PC O-18:3_18:1

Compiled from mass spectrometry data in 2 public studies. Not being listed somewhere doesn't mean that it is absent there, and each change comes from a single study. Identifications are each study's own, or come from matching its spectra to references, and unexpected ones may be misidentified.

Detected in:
superior frontal grey matter (Homo sapiens)	1 study
superior frontal white matter (Homo sapiens)	1 study
superior parietal grey matter (Homo sapiens)	1 study
superior parietal white matter (Homo sapiens)	1 study
bone marrow-derived macrophages (Mus musculus)	1 study

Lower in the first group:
bone marrow-derived macrophages from mice; LPS plus IFNγ vs untreated: 7.1x (n=4)